# Effect of a prior heat shock on the Saccharomyces cerevisiae proteome after 1 h of glucose starvation [1-332 of 665]

Budding yeast growing on glucose were heated to 42 °C for 30 minutes and allowed to recover at 30 °C for 30 minutes, then moved into glucose-free medium for one hour. They are compared with cells starved in the same way without the heat shock. A mild heat shock activates the Hsf1 heat-shock response and the Msn2/4-driven environmental stress response, which the study links to survival in quiescence.

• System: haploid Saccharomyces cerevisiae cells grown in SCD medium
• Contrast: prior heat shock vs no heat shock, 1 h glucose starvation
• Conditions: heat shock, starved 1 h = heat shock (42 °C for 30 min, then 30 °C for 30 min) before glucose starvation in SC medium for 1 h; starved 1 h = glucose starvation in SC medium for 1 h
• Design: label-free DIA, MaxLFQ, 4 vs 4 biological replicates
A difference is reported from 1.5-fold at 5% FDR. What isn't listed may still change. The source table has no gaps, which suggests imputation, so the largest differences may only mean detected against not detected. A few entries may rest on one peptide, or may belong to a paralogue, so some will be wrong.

Of 3308 proteins tested, 499 were higher and 166 lower in “heat shock, starved 1 h” than in “starved 1 h”.

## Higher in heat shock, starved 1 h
• SSA4, Heat shock protein SSA4 [P22202]; 45×, 4/4 agree
• HSP26, Heat shock protein 26 [P15992]; 29×, 4/4 agree
• FMP45, SUR7 family protein FMP45 [Q07651]; 19×, 4/4 agree
• ALD3, Aldehyde dehydrogenase [NAD(P)+] 2 [P54114]; 15×, 4/4 agree
• HSP12, 12 kDa heat shock protein [P22943]; 15×, 4/4 agree
• TKL2, Transketolase 2 [P33315]; 9.7×, 4/4 agree
• CRS5; 8.9×, 4/4 agree
• FMP16, Protein FMP16, mitochondrial [Q12497]; 8.4×, 4/4 agree
• YNR034W-A, Uncharacterized protein YNR034W-A [Q3E841]; 8.2×, 4/4 agree
• CTT1; 8×, 4/4 agree
• HSP30, 30 kDa heat shock protein [P25619]; 8×, 4/4 agree
• YNL194C, Uncharacterized plasma membrane protein YNL194C [P40169]; 7.9×, 4/4 agree
• ADY2, Accumulation of dyads protein 2 [P25613]; 7.4×, 4/4 agree
• HSP104, Heat shock protein 104 [P31539]; 7.2×, 4/4 agree
• GND2, 6-phosphogluconate dehydrogenase, decarboxylating 2 [P53319]; 7×, 4/4 agree
• OYE3, NADPH dehydrogenase 3 [P41816]; 6.9×, 4/4 agree
• SPG4; 6.9×, 4/4 agree
• UIP4, ULP1-interacting protein 4 [Q08926]; 6.7×, 4/4 agree
• CYC7, Cytochrome c isoform 2 [P00045]; 6.5×, 4/4 agree
• HXT5, Probable glucose transporter HXT5 [P38695]; 6.5×, 4/4 agree
• PGM2, Phosphoglucomutase 2 [P37012]; 6.5×, 4/4 agree
• ATO2, Ammonia transport outward protein 2 [P32907]; 6.4×, 4/4 agree
• PAI3, Protease A inhibitor 3 [P01094]; 6.4×, 4/4 agree
• RGI1; 6.3×, 4/4 agree
• BNA2, Indoleamine 2,3-dioxygenase [P47125]; 6.2×, 4/4 agree
• TMC1, AN1-type zinc finger protein TMC1 [Q08422]; 6.2×, 4/4 agree
• TFS1, Carboxypeptidase Y inhibitor [P14306]; 5.9×, 4/4 agree
• SOL4, 6-phosphogluconolactonase 4 [P53315]; 5.9×, 4/4 agree
• YHR138C, Uncharacterized protein YHR138C [P38841]; 5.8×, 4/4 agree
• RTC3, Restriction of telomere capping protein 3 [P38804]; 5.7×, 4/4 agree
• IGD1, Inhibitor of glycogen debranching 1 [P43598]; 5.5×, 4/4 agree
• HSP42, Heat shock protein 42 [Q12329]; 5.3×, 4/4 agree
• YNL195C, Uncharacterized protein YNL195C [P40168]; 5.1×, 4/4 agree
• UGA2, Succinate-semialdehyde dehydrogenase [NADP(+)] [P38067]; 5×, 4/4 agree
• SPG1; 4.9×, 4/4 agree
• STF2, ATPase-stabilizing factor 15 kDa protein [P16965]; 4.8×, 4/4 agree
• HSP31, Glutathione-independent glyoxalase HSP31 [Q04432]; 4.6×, 4/4 agree
• YGR201C, Putative elongation factor 1 gamma homolog [P42936]; 4.5×, 4/4 agree
• SIM1, Probable secreted beta-glucosidase SIM1 [P40472]; 4.4×, 4/4 agree
• SSA3, Heat shock protein SSA3 [P09435]; 4.4×, 4/4 agree
• PIN3, [PSI+] inducibility protein 3 [Q06449]; 4.3×, 4/4 agree
• HSP78, Heat shock protein 78, mitochondrial [P33416]; 4.3×, 4/4 agree
• PIR3; 4.3×, 4/4 agree
• HSP82, ATP-dependent molecular chaperone HSP82 [P02829]; 4.2×, 4/4 agree
• GRE1, Protein GRE1 [Q08969]; 4.1×, 4/4 agree
• FES1, Hsp70 nucleotide exchange factor FES1 [P38260]; 4.1×, 4/4 agree
• YBR085C-A, Uncharacterized protein YBR085C-A [O43137]; 4×, 4/4 agree
• YSP3, Subtilisin-like protease 3 [P25036]; 4×, 4/4 agree
• UMP1, Proteasome maturation factor UMP1 [P38293]; 3.9×, 4/4 agree
• GRE3, NADPH-dependent aldose reductase GRE3 [P38715]; 3.8×, 4/4 agree
• TMA17, Translation machinery-associated protein 17 [Q12513]; 3.8×, 4/4 agree
• TDH1, Glyceraldehyde-3-phosphate dehydrogenase 1 [P00360]; 3.6×, 4/4 agree
• GCY1, Glycerol 2-dehydrogenase (NADP(+)) [P14065]; 3.6×, 4/4 agree
• CPR2, Peptidyl-prolyl cis-trans isomerase B [P23285]; 3.5×, 4/4 agree
• UTH1; 3.4×, 4/4 agree
• NQM1, Transaldolase NQM1 [P53228]; 3.4×, 4/4 agree
• GPM2, Phosphoglycerate mutase 2 [Q12008]; 3.3×, 4/4 agree
• ICL1, Isocitrate lyase [P28240]; 3.3×, 4/4 agree
• DDR48, Stress protein DDR48 [P18899]; 3.2×, 4/4 agree
• SSA1, Heat shock protein SSA1 [P10591]; 3.2×, 4/4 agree
• SIS1, Protein SIS1 [P25294]; 3.2×, 4/4 agree
• ACS1, Acetyl-coenzyme A synthetase 1 [Q01574]; 3.1×, 4/4 agree
• RTN2, Reticulon-like protein 2 [Q12443]; 3.1×, 4/4 agree
• YMR090W, UPF0659 protein YMR090W [Q04304]; 3.1×, 4/4 agree
• TSL1, Trehalose synthase complex regulatory subunit TSL1 [P38427]; 3×, 4/4 agree
• CTA1, Peroxisomal catalase A [P15202]; 3×, 4/4 agree
• AIM17, Probable oxidoreductase AIM17 [P23180]; 3×, 4/4 agree
• APJ1, J domain-containing protein APJ1 [P53940]; 3×, 4/4 agree
• BDH2, Probable diacetyl reductase [(R)-acetoin forming] 2 [P39713]; 3×, 4/4 agree
• YGP1, Protein YGP1 [P38616]; 2.9×, 4/4 agree
• GIS2, Zinc finger protein GIS2 [P53849]; 2.9×, 4/4 agree
• YGL242C, Ankyrin repeat-containing protein YGL242C [P53066]; 2.9×, 4/4 agree
• GRX1, Glutaredoxin-1 [P25373]; 2.9×, 4/4 agree
• CPR6, Peptidyl-prolyl cis-trans isomerase CPR6 [P53691]; 2.9×, 4/4 agree
• PCK1, Phosphoenolpyruvate carboxykinase (ATP) [P10963]; 2.9×, 4/4 agree
• AMS1, Alpha-mannosidase [P22855]; 2.9×, 4/4 agree
• SDH8, Succinate dehydrogenase assembly factor 4, mitochondrial [P38345]; 2.9×, 4/4 agree
• PRE1, Proteasome subunit beta type-4 [P22141]; 2.8×, 4/4 agree
• PRE2, Proteasome subunit beta type-5 [P30656]; 2.8×, 4/4 agree
• YBR053C, Uncharacterized protein YBR053C [P38235]; 2.8×, 4/4 agree
• SUC2, Invertase 2 [P00724]; 2.8×, 4/4 agree
• RNY1, Ribonuclease T2-like [Q02933]; 2.8×, 4/4 agree
• YHR112C, Uncharacterized trans-sulfuration enzyme YHR112C [P38716]; 2.8×, 4/4 agree
• BNA5, Kynureninase [Q05979]; 2.8×, 4/4 agree
• DCS2, Inactive diphosphatase DCS2 [Q12123]; 2.8×, 4/4 agree
• PUP3, Proteasome subunit beta type-3 [P25451]; 2.8×, 4/4 agree
• IDP2, Isocitrate dehydrogenase [NADP] cytoplasmic [P41939]; 2.8×, 4/4 agree
• MBR1; 2.8×, 4/4 agree
• IES4, Ino eighty subunit 4 [Q08561]; 2.7×, 4/4 agree
• HBT1, Protein HBT1 [Q07653]; 2.7×, 4/4 agree
• YLR177W, Uncharacterized protein YLR177W [Q06251]; 2.7×, 4/4 agree
• RGI2; 2.7×, 4/4 agree
• PHO4, Phosphate system positive regulatory protein PHO4 [P07270]; 2.7×, 4/4 agree
• WWM1, WW domain-containing protein WWM1 [P43582]; 2.7×, 4/4 agree
• MBF1, Multiprotein-bridging factor 1 [O14467]; 2.7×, 4/4 agree
• OM45, Mitochondrial outer membrane protein OM45 [P16547]; 2.7×, 4/4 agree
• PHM7, Phosphate metabolism protein 7 [Q12252]; 2.7×, 4/4 agree
• CWC25, Pre-mRNA-splicing factor CWC25 [P53854]; 2.7×, 4/4 agree
• STR3, Cystathionine beta-lyase [P53101]; 2.7×, 4/4 agree
• GLC8, Protein GLC8 [P41818]; 2.7×, 4/4 agree
• STI1, Heat shock protein STI1 [P15705]; 2.7×, 4/4 agree
• PRE9, Proteasome subunit alpha type-3 [P23638]; 2.7×, 4/4 agree
• GDB1, Glycogen debranching enzyme [Q06625]; 2.7×, 4/4 agree
• GLC3, 1,4-alpha-glucan-branching enzyme [P32775]; 2.7×, 4/4 agree
• PUP2, Proteasome subunit alpha type-5 [P32379]; 2.6×, 4/4 agree
• PRE8, Proteasome subunit alpha type-2 [P23639]; 2.6×, 4/4 agree
• SEC9, Protein transport protein SEC9 [P40357]; 2.6×, 4/4 agree
• ACB1, Acyl-CoA-binding protein [P31787]; 2.6×, 4/4 agree
• GCV3, Glycine cleavage system H protein, mitochondrial [P39726]; 2.6×, 4/4 agree
• PRE7, Proteasome subunit beta type-6 [P23724]; 2.6×, 4/4 agree
• JEN1, Carboxylic acid transporter protein homolog [P36035]; 2.6×, 4/4 agree
• ENO1, Enolase 1 [P00924]; 2.6×, 4/4 agree
• ACP1, Acyl carrier protein, mitochondrial [P32463]; 2.6×, 4/4 agree
• MRP8, Uncharacterized protein MRP8 [P35719]; 2.6×, 4/4 agree
• IES3, Ino eighty subunit 3 [Q12345]; 2.6×, 4/4 agree
• PRC1, Carboxypeptidase Y [P00729]; 2.5×, 4/4 agree
• PRE10, Probable proteasome subunit alpha type-7 [P21242]; 2.5×, 4/4 agree
• YKE2, Prefoldin subunit 6 [P52553]; 2.5×, 4/4 agree
• MET17, Homocysteine/cysteine synthase [P06106]; 2.5×, 4/4 agree
• PRE4, Proteasome subunit beta type-7 [P30657]; 2.5×, 4/4 agree
• YER079W, Uncharacterized protein YER079W [P40052]; 2.5×, 4/4 agree
• GLO2, Hydroxyacylglutathione hydrolase, cytoplasmic isozyme [Q05584]; 2.5×, 4/4 agree
• YDL124W, NADPH-dependent alpha-keto amide reductase [Q07551]; 2.5×, 4/4 agree
• SOD2, Superoxide dismutase [Mn], mitochondrial [P00447]; 2.5×, 4/4 agree
• HIS2, Histidinol-phosphatase [P38635]; 2.5×, 4/4 agree
• SCW10, Probable family 17 glucosidase SCW10 [Q04951]; 2.5×, 4/4 agree
• HBN1, Putative nitroreductase HBN1 [Q96VH4]; 2.5×, 4/4 agree
• ARO9, Aromatic amino acid aminotransferase 2 [P38840]; 2.5×, 4/4 agree
• KAR2, Endoplasmic reticulum chaperone BiP [P16474]; 2.5×, 4/4 agree
• IGO2, mRNA stability protein IGO2 [Q9P305]; 2.5×, 4/4 agree
• THI6, Thiamine biosynthetic bifunctional enzyme [P41835]; 2.5×, 4/4 agree
• PNC1, Nicotinamidase [P53184]; 2.4×, 4/4 agree
• YPS1, Aspartic proteinase 3 [P32329]; 2.4×, 4/4 agree
• UGA1, 4-aminobutyrate aminotransferase [P17649]; 2.4×, 4/4 agree
• ALD2; 2.4×, 4/4 agree
• BNA6, Nicotinate-nucleotide pyrophosphorylase [carboxylating] [P43619]; 2.4×, 4/4 agree
• TRX2, Thioredoxin-2 [P22803]; 2.4×, 4/4 agree
• TPM1, Tropomyosin-1 [P17536]; 2.4×, 4/4 agree
• INO1, Inositol-3-phosphate synthase [P11986]; 2.4×, 4/4 agree
• ISN1, IMP-specific 5'-nucleotidase 1 [Q99312]; 2.4×, 4/4 agree
• MAG1, DNA-3-methyladenine glycosylase [P22134]; 2.4×, 4/4 agree
• YJL068C, S-formylglutathione hydrolase [P40363]; 2.4×, 4/4 agree
• ECM4, Glutathione S-transferase omega-like 2 [P36156]; 2.4×, 4/4 agree
• YER034W, Uncharacterized protein YER034W [P40022]; 2.4×, 4/4 agree
• YJR096W, Uncharacterized oxidoreductase YJR096W [P47137]; 2.4×, 4/4 agree
• THI20, Hydroxymethylpyrimidine/phosphomethylpyrimidine kinase THI20 [Q08224]; 2.4×, 4/4 agree
• PRE5, Proteasome subunit alpha type-6 [P40302]; 2.4×, 4/4 agree
• MSC1, Meiotic sister chromatid recombination protein 1 [Q03104]; 2.3×, 4/4 agree
• APE1, Vacuolar aminopeptidase 1 [P14904]; 2.3×, 4/4 agree
• PRD1, Saccharolysin [P25375]; 2.3×, 4/4 agree
• PRE6, Proteasome subunit alpha type-4 [P40303]; 2.3×, 4/4 agree
• ECM15, UPF0045 protein ECM15 [P35195]; 2.3×, 4/4 agree
• HUB1, Ubiquitin-like modifier HUB1 [Q6Q546]; 2.3×, 4/4 agree
• PYK2, Pyruvate kinase 2 [P52489]; 2.3×, 4/4 agree
• ECM38, Glutathione hydrolase proenzyme [Q05902]; 2.3×, 4/4 agree
• YGR126W, Uncharacterized protein YGR126W [P53274]; 2.3×, 4/4 agree
• OYE2, NADPH dehydrogenase 2 [Q03558]; 2.3×, 4/4 agree
• MMF1, Protein MMF1, mitochondrial [P40185]; 2.3×, 4/4 agree
• ALD4, Potassium-activated aldehyde dehydrogenase, mitochondrial [P46367]; 2.3×, 4/4 agree
• HRI1; 2.2×, 4/4 agree
• GLO1, Glyoxalase I [P50107]; 2.2×, 4/4 agree
• YIL002W-A, Uncharacterized protein YIL002W-A [Q3E7Z5]; 2.2×, 4/4 agree
• RIM1, Single-stranded DNA-binding protein RIM1, mitochondrial [P32445]; 2.2×, 4/4 agree
• AIP1, Actin-interacting protein 1 [P46680]; 2.2×, 4/4 agree
• SCL1, Proteasome subunit alpha type-1 [P21243]; 2.2×, 4/4 agree
• ADI1, Acireductone dioxygenase [Q03677]; 2.2×, 4/4 agree

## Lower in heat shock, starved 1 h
• ITR1, Myo-inositol transporter 1 [P30605]; 6.5×, 4/4 agree
• BAP3, Valine amino-acid permease [P41815]; 4.9×, 4/4 agree
• HIP1, Histidine permease [P06775]; 3.9×, 4/4 agree
• ZRT1, Zinc-regulated transporter 1 [P32804]; 3.5×, 4/4 agree
• HEM1, 5-aminolevulinate synthase, mitochondrial [P09950]; 3.1×, 4/4 agree
• YLF2, Obg-like ATPase homolog [P38746]; 2.8×, 4/4 agree
• YBL028C, UPF0642 protein YBL028C [P38202]; 2.7×, 4/4 agree
• TAT1, Valine/tyrosine/tryptophan amino-acid permease 1 [P38085]; 2.6×, 4/4 agree
• FCY2, Purine-cytosine permease FCY2 [P17064]; 2.6×, 4/4 agree
• GNP1, High-affinity glutamine permease [P48813]; 2.4×, 4/4 agree
• INA1; 2.4×, 4/4 agree
• STE2; 2.4×, 4/4 agree
• TNA1, High-affinity nicotinic acid transporter [P53322]; 2.4×, 4/4 agree
• SAM3, S-adenosylmethionine permease SAM3 [Q08986]; 2.4×, 4/4 agree
• HNM1, Choline transporter [P19807]; 2.3×, 4/4 agree
• FMP30, N-acyl-phosphatidylethanolamine-hydrolyzing phospholipase D, mitochondrial [Q02883]; 2.2×, 4/4 agree
• HFA1; 2.2×, 4/4 agree
• YDR286C, Glutaredoxin-like protein YDR286C [Q05530]; 2.2×, 4/4 agree
• ATP16, ATP synthase subunit delta, mitochondrial [Q12165]; 2.1×, 4/4 agree
• PRP31, Pre-mRNA-processing factor 31 [P49704]; 2.1×, 4/4 agree
• YNR040W, Uncharacterized protein YNR040W [P53736]; 2.1×, 4/4 agree
• GEA1, ARF guanine-nucleotide exchange factor 1 [P47102]; 2.1×, 4/4 agree
• ARO10, Transaminated amino acid decarboxylase [Q06408]; 2.1×, 4/4 agree
• VPH2, Vacuolar ATPase assembly integral membrane protein VPH2 [P32341]; 2×, 4/4 agree
• LYP1, Lysine-specific permease [P32487]; 2×, 4/4 agree
• FET4, Low-affinity Fe(2+) transport protein [P40988]; 2×, 4/4 agree
• PTR2, Peptide transporter PTR2 [P32901]; 2×, 4/4 agree
• YDR514C, Uncharacterized protein YDR514C [Q04408]; 2×, 4/4 agree
• FKS1, 1,3-beta-glucan synthase component FKS1 [P38631]; 2×, 4/4 agree
• YML119W, Uncharacterized protein YML119W [Q03208]; 2×, 4/4 agree
• GAP1, General amino-acid permease GAP1 [P19145]; 2×, 4/4 agree
• MRP13, Small ribosomal subunit protein mS27 [P12686]; 1.9×, 4/4 agree
• IDP3, Isocitrate dehydrogenase [NADP] [P53982]; 1.9×, 4/4 agree
• AEP2; 1.9×, 4/4 agree
• RNR1, Ribonucleoside-diphosphate reductase large chain 1 [P21524]; 1.9×, 4/4 agree
• CHO2; 1.9×, 4/4 agree
• HST1, NAD-dependent protein deacetylase HST1 [P53685]; 1.9×, 4/4 agree
• SOL2, 6-phosphogluconolactonase-like protein 2 [P37262]; 1.9×, 4/4 agree
• SNU56, 56 kDa U1 small nuclear ribonucleoprotein component [Q03782]; 1.9×, 4/4 agree
• CTK2, CTD kinase subunit beta [P46962]; 1.9×, 4/4 agree
• COQ5, 2-methoxy-6-polyprenyl-1,4-benzoquinol methylase, mitochondrial [P49017]; 1.9×, 4/4 agree
• FAS1, Fatty acid synthase subunit beta [P07149]; 1.8×, 4/4 agree
• AIM41; 1.8×, 4/4 agree
• ENV9, Probable oxidoreductase ENV9 [Q08651]; 1.8×, 4/4 agree
• UBP12, Ubiquitin carboxyl-terminal hydrolase 12 [P39538]; 1.8×, 4/4 agree
• KEX2, Kexin [P13134]; 1.8×, 4/4 agree
• CHS3, Chitin synthase 3 [P29465]; 1.8×, 4/4 agree
• RPP0, Large ribosomal subunit protein uL10 [P05317]; 1.8×, 4/4 agree
• CPA1, Carbamoyl phosphate synthase arginine-specific small chain [P07258]; 1.8×, 4/4 agree
• KTR6, Mannosyltransferase KTR6 [P54070]; 1.8×, 4/4 agree
• DSS1, Exoribonuclease II, mitochondrial [P39112]; 1.8×, 4/4 agree
• SOP4; 1.8×, 4/4 agree
• ODC2, Mitochondrial 2-oxodicarboxylate carrier 2 [Q99297]; 1.7×, 4/4 agree
• PHO90, Low-affinity phosphate transporter PHO90 [P39535]; 1.7×, 4/4 agree
• TEF4, Elongation factor 1-gamma 2 [P36008]; 1.7×, 4/4 agree
• TSC10, 3-ketodihydrosphingosine reductase TSC10 [P38342]; 1.7×, 4/4 agree
• UBC4, Ubiquitin-conjugating enzyme E2 4 [P15731]; 1.7×, 4/4 agree
• AIM6; 1.7×, 4/4 agree
• BCS1, Mitochondrial chaperone BCS1 [P32839]; 1.7×, 4/4 agree
• SYG1, Protein SYG1 [P40528]; 1.7×, 4/4 agree
• TCM62; 1.7×, 4/4 agree
• NAT3, N-terminal acetyltransferase B complex catalytic subunit NAT3 [Q06504]; 1.7×, 4/4 agree
• ERG5, C-22 sterol desaturase ERG5 [P54781]; 1.7×, 4/4 agree
• SEC39, Protein transport protein SEC39 [Q12745]; 1.7×, 4/4 agree
• LIP1; 1.7×, 4/4 agree
• SDA1, Protein SDA1 [P53313]; 1.7×, 4/4 agree
• YHC1, U1 small nuclear ribonucleoprotein C [Q05900]; 1.7×, 4/4 agree
• RDH54; 1.7×, 4/4 agree
• UTP30, Ribosome biogenesis protein UTP30 [P36144]; 1.7×, 4/4 agree
• CUL3, Cullin-3 [P53202]; 1.7×, 4/4 agree
• RSM26, Small ribosomal subunit protein mS42 [P47141]; 1.7×, 4/4 agree
• POC4, Proteasome chaperone 4 [Q12245]; 1.7×, 4/4 agree
• ACC1, Acetyl-CoA carboxylase [Q00955]; 1.7×, 4/4 agree
• PNT1, Pentamidine resistance factor, mitochondrial [P38969]; 1.7×, 4/4 agree
• SDT1, Suppressor of disruption of TFIIS [P53078]; 1.7×, 4/4 agree
• KAP104, Importin subunit beta-2 [P38217]; 1.7×, 4/4 agree
• NDE1, External NADH-ubiquinone oxidoreductase 1, mitochondrial [P40215]; 1.7×, 4/4 agree
• TRM7, tRNA (cytidine(32)/guanosine(34)-2'-O)-methyltransferase [P38238]; 1.7×, 4/4 agree
• SNF12, Transcription regulatory protein SNF12 [P53628]; 1.7×, 4/4 agree
• YJL016W, Uncharacterized protein YJL016W [P47072]; 1.7×, 4/4 agree
• BCP1, Protein BCP1 [Q06338]; 1.7×, 4/4 agree
• YHM2, Citrate/oxoglutarate carrier protein [Q04013]; 1.7×, 4/4 agree
• ATP17, ATP synthase subunit f, mitochondrial [Q06405]; 1.7×, 4/4 agree
• PFK1, ATP-dependent 6-phosphofructokinase subunit alpha [P16861]; 1.6×, 4/4 agree
• LCB4, Sphingoid long chain base kinase 4 [Q12246]; 1.6×, 4/4 agree
• MCP2, ABC1 family protein MCP2 [Q06567]; 1.6×, 4/4 agree
• YKL033W-A, Probable pseudouridine-5'-phosphatase YKL033W-A [Q86ZR7]; 1.6×, 4/4 agree
• PSD1, Phosphatidylserine decarboxylase proenzyme 1, mitochondrial [P39006]; 1.6×, 4/4 agree
• COQ1, Hexaprenyl pyrophosphate synthase, mitochondrial [P18900]; 1.6×, 4/4 agree
• YPT31, GTP-binding protein YPT31/YPT8 [P38555]; 1.6×, 4/4 agree
• YMC2, Carrier protein YMC2, mitochondrial [P38087]; 1.6×, 4/4 agree
• GRX4, Monothiol glutaredoxin-4 [P32642]; 1.6×, 4/4 agree
• MSH1, DNA mismatch repair protein MSH1, mitochondrial [P25846]; 1.6×, 4/4 agree
• MCK1, Protein kinase MCK1 [P21965]; 1.6×, 4/4 agree
• DRN1, CWF19-like protein DRN1 [P53255]; 1.6×, 4/4 agree
• MLF3, Protein MLF3 [P32047]; 1.6×, 4/4 agree
• MRS6, Rab proteins geranylgeranyltransferase component A [P32864]; 1.6×, 4/4 agree
• ERG1, Squalene epoxidase ERG1 [P32476]; 1.6×, 4/4 agree
• PET9, ADP,ATP carrier protein 2 [P18239]; 1.6×, 4/4 agree
• OSH3, Oxysterol-binding protein homolog 3 [P38713]; 1.6×, 4/4 agree
• SNL1, HSP70 co-chaperone SNL1 [P40548]; 1.6×, 4/4 agree
• MRH4; 1.6×, 4/4 agree
• GPD2, Glycerol-3-phosphate dehydrogenase [NAD(+)] 2, mitochondrial [P41911]; 1.6×, 4/4 agree
• PRT1; 1.6×, 4/4 agree
• YPD1, Phosphorelay intermediate protein YPD1 [Q07688]; 1.6×, 4/4 agree
• TOM40, Mitochondrial import receptor subunit TOM40 [P23644]; 1.6×, 4/4 agree
• THR1, Homoserine kinase [P17423]; 1.6×, 4/4 agree
• DPH6, Diphthine--ammonia ligase [Q12429]; 1.6×, 4/4 agree
• BIO2, Biotin synthase, mitochondrial [P32451]; 1.6×, 4/4 agree
• RPF2, Ribosome biogenesis protein RPF2 [P36160]; 1.6×, 4/4 agree
• RRP12, Ribosomal RNA-processing protein 12 [Q12754]; 1.6×, 4/4 agree
• MSS116, ATP-dependent RNA helicase MSS116, mitochondrial [P15424]; 1.6×, 4/4 agree
• CPR8, Peptidyl-prolyl cis-trans isomerase CYP8 [P53728]; 1.6×, 4/4 agree
• ARO1; 1.6×, 4/4 agree
• HOC1, Putative glycosyltransferase HOC1 [P47124]; 1.6×, 4/4 agree
• POL1, DNA polymerase alpha catalytic subunit A [P13382]; 1.6×, 4/4 agree
• SUB2; 1.6×, 4/4 agree
• MNN1, Alpha-1,3-mannosyltransferase MNN1 [P39106]; 1.6×, 4/4 agree
• POL12, DNA polymerase alpha subunit B [P38121]; 1.6×, 4/4 agree
• RPO41, DNA-directed RNA polymerase, mitochondrial [P13433]; 1.6×, 4/4 agree
• SWP82, SWI/SNF global transcription activator complex subunit SWP82 [P43554]; 1.6×, 4/4 agree
• GAR1, H/ACA ribonucleoprotein complex subunit GAR1 [P28007]; 1.6×, 4/4 agree
• HMG1, 3-hydroxy-3-methylglutaryl-coenzyme A reductase 1 [P12683]; 1.6×, 4/4 agree
• YNR065C, Uncharacterized membrane glycoprotein YNR065C [P53751]; 1.6×, 4/4 agree
• CTS1, Endochitinase [P29029]; 1.6×, 4/4 agree
• EMG1, Ribosomal RNA small subunit methyltransferase NEP1 [Q06287]; 1.6×, 4/4 agree
• CBR1; 1.6×, 4/4 agree
• MEF1; 1.6×, 4/4 agree
• TUB1, Tubulin alpha-1 chain [P09733]; 1.5×, 4/4 agree
• RTT101, Cullin-8 [P47050]; 1.5×, 4/4 agree
• CDC1, Cell division control protein 1 [P40986]; 1.5×, 4/4 agree
• NOG2, Nucleolar GTP-binding protein 2 [P53742]; 1.5×, 4/4 agree
• HIR2, Protein HIR2 [P32480]; 1.5×, 4/4 agree
• FAR11, Factor arrest protein 11 [P53917]; 1.5×, 4/4 agree
• YMR310C, Putative methyltransferase YMR310C [Q04867]; 1.5×, 4/4 agree
• MRPL11, Large ribosomal subunit protein uL10m [P36521]; 1.5×, 4/4 agree
• YND1, Golgi apyrase [P40009]; 1.5×, 4/4 agree
• GUA1, GMP synthase [glutamine-hydrolyzing] [P38625]; 1.5×, 4/4 agree
• TUB4, Tubulin gamma chain [P53378]; 1.5×, 4/4 agree
• TYW1, S-adenosyl-L-methionine-dependent tRNA 4-demethylwyosine synthase [Q08960]; 1.5×, 4/4 agree
• RSC2, Chromatin structure-remodeling complex subunit RSC2 [Q06488]; 1.5×, 4/4 agree
• GDA1, Guanosine-diphosphatase [P32621]; 1.5×, 4/4 agree
• ATO3, Ammonia transport outward protein 3 [Q12359]; 1.5×, 4/4 agree
• CDC9, DNA ligase 1 [P04819]; 1.5×, 4/4 agree
• SRP1, Importin subunit alpha [Q02821]; 1.5×, 4/4 agree
• GGC1, Mitochondrial GTP/GDP carrier protein 1 [P38988]; 1.5×, 4/4 agree
• OLA1, Obg-like ATPase 1 [P38219]; 1.5×, 4/4 agree
• ARI1, NADPH-dependent aldehyde reductase ARI1 [P53111]; 1.5×, 4/4 agree
• TRP5, Tryptophan synthase [P00931]; 1.5×, 4/4 agree
• NOP1, rRNA 2'-O-methyltransferase fibrillarin [P15646]; 1.5×, 4/4 agree
• FAS2, Fatty acid synthase subunit alpha [P19097]; 1.5×, 4/4 agree
• BRL1, Nucleus export protein BRL1 [P38770]; 1.5×, 4/4 agree
• GLT1, Glutamate synthase [NADH] [Q12680]; 1.5×, 4/4 agree
• COG6; 1.5×, 4/4 agree
• DUN1, DNA damage response protein kinase DUN1 [P39009]; 1.5×, 4/4 agree
• KEL3, Kelch repeat-containing protein 3 [Q08979]; 1.5×, 4/4 agree
• MIS1, C-1-tetrahydrofolate synthase, mitochondrial [P09440]; 1.5×, 4/4 agree
• ILS1, Isoleucine--tRNA ligase, cytoplasmic [P09436]; 1.5×, 4/4 agree
• RNR4, Ribonucleoside-diphosphate reductase small chain 2 [P49723]; 1.5×, 4/4 agree
• MET5, Sulfite reductase [NADPH] subunit beta [P47169]; 1.5×, 4/4 agree
• SPE1, Ornithine decarboxylase [P08432]; 1.5×, 4/4 agree
• KAP123, Importin subunit beta-4 [P40069]; 1.5×, 4/4 agree
• BPL1, Biotin--protein ligase [P48445]; 1.5×, 4/4 agree
• ARP7, Actin-related protein 7 [Q12406]; 1.5×, 4/4 agree
• COX2, Cytochrome c oxidase subunit 2 [P00410]; 1.5×, 4/4 agree
• RMD1, Sporulation protein RMD1 [Q03441]; 1.5×, 4/4 agree

Heat-shock proteins (SSA4, HSP26, HSP104, HSP12, HSP30) and other stress-response proteins such as catalase T, GND2, SOL4, TKL2 and PGM2 are strongly raised by the prior heat shock. Many plasma-membrane nutrient permeases (ITR1, BAP3, HIP1, TAT1, GNP1, LYP1) are lower, consistent with stress-induced turnover of transporters.